Homo sapiens YY1 Transcriptional repressor protein YY1 (entries 1 to 213 of 640)

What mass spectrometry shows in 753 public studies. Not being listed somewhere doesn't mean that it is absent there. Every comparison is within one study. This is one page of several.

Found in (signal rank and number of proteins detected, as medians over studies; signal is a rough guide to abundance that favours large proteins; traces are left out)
- SEM cells — #780 of 8100 (1 study)
- Merkel cell carcinoma xenograft tumor (Homo sapiens with Mus musculus) — #950 of 11000 (1 study)
- PEO1 cells — #880 of 6300 (1 study)
- KG-1a cells — #910 of 6000 (1 study)
- RS4;11 cells — #960 of 5800 (1 study)
- B cells — #840 of 4400 (2 studies, 550 to 1100)
- T2 cells — #870 of 4700 (1 study)
- CD34+ hematopoietic stem/progenitor cells — #1100 of 7000 (1 study)
- LS180 cells — #1400 of 11000 (1 study)
- ML-2 cells — #1100 of 5800 (1 study)
- PLB-985 cells — #1100 of 5900 (1 study)
- OCI-AML2 cells — #960 of 4400 (2 studies, 570 to 1400)
- D283 Med cells — #1400 of 9600 (1 study)
- T-ALL cells — #1300 of 7500 (1 study)
- NB4 cells — #1200 of 6000 (1 study)
- trophectoderm-like cells — #1400 of 8600 (1 study)
- OV231 cells — #1300 of 7200 (1 study)
- SET-2 cells — #1200 of 5900 (1 study)
- tumor — #1200 of 6200 (1 study)
- HEL92.1.7 cells — #1200 of 5800 (1 study)
- UT-7 cells — #1200 of 5900 (1 study)
- KG-1 cells — #1300 of 6000 (1 study)
- ME-1 cells — #1300 of 5800 (1 study)
- intermediate monocytes — #1100 of 4100 (1 study)
- PSN1 cells — #1600 of 8900 (1 study)
- SIG-M5 cells — #1300 of 5800 (1 study)
- giant cell tumor of bone cells — #1400 of 7000 (1 study)
- naive T cells — #1200 of 5400 (1 study)
- osteosarcoma cells — #1400 of 7100 (1 study)
- PL-21 cells — #1300 of 5700 (1 study)
- peripheral blood leukocytes — #1100 of 4100 (1 study)
- telencephalic organoids — #1300 of 5900 (1 study)
- OCI-AML5 cells — #1400 of 5900 (1 study)
- hematopoietic stem cells — #1000 of 3500 (1 study)
- epidermis — #920 of 2600 (1 study)
- fibroblasts (Homo sapiens with Human betaherpesvirus 5) — #1500 of 6900 (1 study)
- neurons — #1400 of 5800 (1 study)
- CD4+CCR6+ T cells — #1300 of 5000 (1 study)
- double-positive cells — #1400 of 5800 (1 study)
- HK-2 cells (Homo sapiens with Severe acute respiratory syndrome coronavirus 2) — #1200 of 4300 (1 study)
- MM6 cells — #1400 of 5900 (1 study)
- ovarian clear cell carcinoma cells — #1400 of 6100 (1 study)
- Mono-Mac-6 cells — #1400 of 6000 (1 study)
- SD-1 cells — #1400 of 5700 (1 study)
- OV81.2 cells — #1600 of 7200 (1 study)
- hESC-derived organoids — #1600 of 7200 (1 study)
- EOL-1 cells — #1500 of 5900 (1 study)
- embryoid bodies — #1600 of 7200 (1 study)
- prostate cancer cells — #1700 of 8400 (2 studies, 1700 to 1800)
- mammary epithelial and breast cancer cell lines — #1300 of 4300 (1 study)
- MFM223 and MDA-MB-231 cells — #1600 of 6900 (1 study)
- iPSC-derived neuronal cells — #1700 of 7600 (1 study)
- HMy2.C1R cells — #1700 of 7700 (1 study)
- AML cells — #1500 of 5700 (3 studies, 1500 to 1800)
- Jurkat cells — #1500 of 5900 (18 studies, middle half 1200 to 2300)
- NALM-6 cells — #1800 of 8100 (1 study)
- AML blasts — #1500 of 5800 (2 studies, 1300 to 1800)
- A549 cells (Homo sapiens with Human adenovirus C serotype 5) — #1500 of 5600 (1 study)
- pluripotent stem cell-derived neurons — #1300 of 4100 (1 study)
- midbrain organoids — #1600 of 6300 (1 study)
- JeKo-1 cells — #1500 of 5500 (1 study)
- AC16 cells (Homo sapiens with Severe acute respiratory syndrome coronavirus 2) — #1400 of 4400 (1 study)
- memory T cells — #1500 of 5500 (1 study)
- neural progenitor cells — #1800 of 7300 (3 studies, 1600 to 3900)
- induced pluripotent stem cells — #1800 of 7800 (12 studies, middle half 1700 to 2800)
- SKM-1 cells — #1600 of 6000 (1 study)
- imBMEP-A cells — #1200 of 3500 (1 study)
- SK-N-SH cells (Homo sapiens with Severe acute respiratory syndrome coronavirus 2) — #1400 of 4600 (1 study)
- naive B cells — #1200 of 3300 (2 studies, 1000 to 1400)
- iPSC-derived retinal pigment epithelium — #1900 of 7600 (1 study)
- pericytes (Homo sapiens with Human immunodeficiency virus 1 with Severe acute respiratory syndrome coronavirus 2) — #1700 of 6500 (1 study)
- 293T cells (Homo sapiens with Severe acute respiratory syndrome coronavirus 2) — #1900 of 7600 (1 study)
- HLE-B3 cells — #1500 of 4600 (1 study)
- SW1990 cells — #1800 of 7000 (1 study)
- skull bone marrow — #1400 of 4300 (1 study)
- MOLT-4 cells — #1600 of 5600 (2 studies, 1300 to 2000)
- MOLM-13 cells — #1900 of 7600 (2 studies, 1300 to 2500)
- EGI-1 cells — #1700 of 5800 (1 study)
- 293T cells — #1900 of 7600 (1 study)
- 143B cells — #1500 of 4500 (1 study)
- iPSC-derived cardiac cells — #1800 of 6800 (1 study)
- HT-29 cells — #1900 of 7100 (6 studies, 1500 to 3400)
- vertebra bone marrow — #1600 of 5400 (1 study)
- QBI-293 cells — #1900 of 7000 (1 study)
- MD55A3 cells — #2000 of 7700 (1 study)
- HEL cells — #1700 of 5500 (1 study)
- BeWo b30 cells — #1400 of 4000 (1 study)
- OVCAR-3 cells — #2100 of 8700 (2 studies, 1400 to 2900)
- THP-1 macrophages (Homo sapiens with Vaccinia virus) — #2000 of 7200 (1 study)
- WaGa cells (Homo sapiens with Merkel cell polyomavirus) — #1500 of 4200 (1 study)
- VL-17A cells — #1800 of 6100 (1 study)
- H9 embryonic stem cells — #1600 of 4600 (1 study)
- U-87 MG cells — #2100 of 7900 (2 studies, 1500 to 2600)
- RPMI-8226 cells — #1800 of 6200 (2 studies, 1500 to 2200)
- pericytes (Homo sapiens with Severe acute respiratory syndrome coronavirus 2) — #1900 of 6500 (1 study)
- skeletal muscle — #1700 of 5100 (1 study)
- U937 cells — #1800 of 5800 (5 studies, 1200 to 3000)
- ileum — #1400 of 3500 (1 study)
- vertebra — #1800 of 5700 (1 study)
- OCI cells — #1300 of 2900 (1 study)
- peripheral blood mononuclear cells — #1800 of 6100 (4 studies, 1400 to 2700)
- Calu-3 cells — #2000 of 7400 (2 studies, 1400 to 2600)
- MelJuSo cells — #1900 of 6700 (1 study)
- fibroblasts — #2000 of 7300 (3 studies, 1700 to 2500)
- DAOY cells — #2000 of 7000 (1 study)
- CHME3 cells — #1500 of 3800 (1 study)
- IMR-32 cells — #1400 of 3200 (1 study)
- EBC-1 cells — #1700 of 5000 (2 studies, 1500 to 1800)
- MCF-7 cells — #1900 of 6100 (22 studies, middle half 1600 to 2500)
- THP-1 cells (Homo sapiens with Semliki Forest virus) — #1700 of 4900 (1 study)
- A375R cells — #1800 of 5600 (1 study)
- MV4-11 cells — #1900 of 6300 (6 studies, 1300 to 3200)
- iPSC-derived myoblasts — #1900 of 5700 (1 study)
- MCF7 and T47D cells — #2100 of 7400 (1 study)
- cerebral organoids — #2100 of 7200 (4 studies, 1900 to 3700)
- skin tumor — #2000 of 6500 (1 study)
- naive pluripotent stem cells — #1600 of 4300 (1 study)
- articular chondrocytes — #2100 of 7200 (1 study)
- pelvis — #1800 of 5400 (1 study)
- luminal progenitor cells — #1900 of 5800 (1 study)
- MAST109 cells — #2300 of 8700 (1 study)
- gastric cancer cell lines — #2200 of 7500 (1 study)
- TIG-3 cells — #2100 of 6700 (1 study)
- THP-1 cells — #2000 of 6000 (11 studies, middle half 1400 to 2700)
- AMO-1 cells — #1600 of 3900 (2 studies, 700 to 2500)
- SUIT-2.028 cells — #1100 of 1700 (1 study)
- KM12 cells — #2100 of 6700 (1 study)
- pericytes — #2000 of 6500 (1 study)
- cervical squamous cell carcinoma cells — #2000 of 6300 (1 study)
- KCNR cells — #2400 of 8700 (1 study)
- OCI-AML3 cells — #1700 of 4300 (3 studies, 1400 to 2200)
- SK-OV-3 cells — #1700 of 4400 (2 studies, 1400 to 1900)
- nasal epithelium ALI culture — #1700 of 4300 (1 study)
- RD cells — #2300 of 7700 (2 studies, 1600 to 2900)
- NCI-H660 cells — #2500 of 9500 (1 study)
- Ishikawa cells — #1900 of 5400 (2 studies, 1300 to 2500)
- embryonic stem cells — #2300 of 8100 (4 studies, 1200 to 3700)
- SW480 cells — #2200 of 6900 (7 studies, 1400 to 3800)
- nasal epithelium ALI culture (Homo sapiens with Severe acute respiratory syndrome coronavirus 2) — #1700 of 4300 (1 study)
- A549-ACE2 cells (Homo sapiens with Severe acute respiratory syndrome coronavirus 2) — #2000 of 5700 (3 studies, 1700 to 2200)
- colorectal cancer organoid cells — #1800 of 4700 (2 studies, 1200 to 2400)
- HAP1 cells — #2200 of 7200 (8 studies, middle half 2100 to 2500)
- RH36 cells — #1700 of 4300 (1 study)
- pluripotent stem cells — #2000 of 5600 (1 study)
- LPS141 cells — #2200 of 6600 (1 study)
- NLF cells — #1600 of 3600 (1 study)
- Mast97 cells — #2500 of 8700 (1 study)
- HaCaT cells (Homo sapiens with Human alphaherpesvirus 1) — #2000 of 5800 (1 study)
- OPM-2 cells — #2400 of 8100 (1 study)
- SW1463 cells — #2500 of 8600 (1 study)
- 1321N1 cells — #2800 of 11000 (1 study)
- RD cells (Homo sapiens with Enterovirus A71) — #1400 of 2600 (1 study)
- HSMM-C3 cells — #1700 of 4100 (1 study)
- A2780 cells — #2300 of 7300 (3 studies, 2000 to 3300)
- HEK293T cells — #2100 of 6000 (32 studies, middle half 1800 to 2800)
- HEK293 cells — #2200 of 6500 (32 studies, middle half 1500 to 2700)
- U1 cells (Homo sapiens with Human immunodeficiency virus 1) — #2200 of 6400 (1 study)
- BT40 cells — #1900 of 4600 (1 study)
- Huh7 cells (Homo sapiens with MERS coronavirus) — #2300 of 6900 (1 study)
- HaCaT cells — #2300 of 7100 (4 studies, 2000 to 3300)
- Huh7 cells (Homo sapiens with Severe acute respiratory syndrome coronavirus 2) — #2100 of 5900 (2 studies, 1600 to 2600)
- KM12C cells — #2300 of 6800 (1 study)
- iPSC-derived neural cells — #2500 of 8300 (1 study)
- CD4+ T cells — #2400 of 7700 (3 studies, 1500 to 2700)
- A549-ACE2 cells — #2100 of 5700 (3 studies, 1700 to 2200)
- astrocytes (Homo sapiens with Human immunodeficiency virus 1 with Severe acute respiratory syndrome coronavirus 2) — #2100 of 5600 (1 study)
- ventricular zone — #1400 of 2600 (1 study)
- SW620 cells — #2300 of 6700 (4 studies, 1800 to 2300)
- mesangial cells — #2300 of 6800 (1 study)
- stem cell-derived cerebral organoids — #2100 of 5600 (1 study)
- A549-ACE2 cells (Homo sapiens with Severe acute respiratory syndrome-related coronavirus) — #2100 of 5700 (1 study)
- mobilized peripheral blood CD34+ cells — #2600 of 8300 (1 study)
- kidney tubular epithelial cells — #2700 of 9200 (1 study)
- SK-MEL-28 cells — #2900 of 11000 (1 study)
- NBL-S cells — #1800 of 3900 (1 study)
- CD34+ bone marrow cells — #1800 of 4100 (1 study)
- UM-UC-3 cells — #2000 of 5200 (1 study)
- A549 cells (Homo sapiens with Simian adenovirus Y25 with Severe acute respiratory syndrome coronavirus 2) — #2300 of 6400 (1 study)
- iPSC-derived microglia — #2300 of 6700 (2 studies, 2200 to 2500)
- CD8+ CAR-T cells — #2300 of 6400 (1 study)
- fibroblasts (Homo sapiens with Murine respirovirus) — #2500 of 7300 (1 study)
- LNCaP AI cells — #2400 of 6700 (1 study)
- peripheral blood leukemia cells — #2200 of 5600 (3 studies, 2000 to 2500)
- SNU-C5 cells (Homo sapiens with Escherichia coli) — #2800 of 9100 (1 study)
- 22Rv1 cells — #2100 of 5200 (7 studies, 1100 to 4300)
- renal proximal tubular epithelial cells — #2500 of 7500 (1 study)
- mesenchymal stem cells — #2500 of 7500 (1 study)
- astrocytes (Homo sapiens with Severe acute respiratory syndrome coronavirus 2) — #2200 of 5600 (1 study)
- low-grade serous ovarian carcinoma cell lines — #2200 of 5500 (1 study)
- leukemic stem/progenitor cells — #2600 of 7800 (1 study)
- tonsil — #2100 of 5000 (1 study)
- peripheral blood AML blasts — #2200 of 5500 (1 study)
- SH-SY5Y cells — #2600 of 7500 (11 studies, middle half 2200 to 3400)
- K562 cells — #2500 of 6900 (17 studies, middle half 2100 to 2700)
- medulloblastoma tumor — #2700 of 8300 (1 study)
- acute myeloid leukemia cells — #1900 of 4300 (1 study)
- HCT116 cells — #2300 of 5900 (26 studies, middle half 1900 to 2600)
- CD8+ T cells — #1400 of 2400 (2 studies, 1200 to 1700)
- iPSC-derived cardiomyocyte differentiation culture — #2000 of 4400 (1 study)
- bone marrow mesenchymal stem cells — #2500 of 7100 (1 study)
- LS174T cells — #2100 of 4700 (2 studies, 2000 to 2100)
- OECM-1 cells — #2400 of 6700 (1 study)
- THP-1 macrophages — #2200 of 5500 (6 studies, 1600 to 3700)
- SNU-C5 cells — #2700 of 8000 (1 study)
- thymus — #1700 of 3100 (1 study)
- SiHa cells (Homo sapiens with Human papillomavirus type 16) — #1900 of 3900 (1 study)
- cancer cell lines — #2500 of 6900 (2 studies, 1300 to 3700)
- Hs 578T cells — #2300 of 5800 (1 study)
- MDA-MB-231 cells — #2300 of 5600 (21 studies, middle half 1700 to 2900)
- pelvis bone marrow — #2300 of 5500 (1 study)
- cultured cancer cells — #2800 of 8300 (1 study)
- T cells — #1900 of 4000 (7 studies, 1100 to 2600)
- LP-1 cells — #2800 of 8100 (1 study)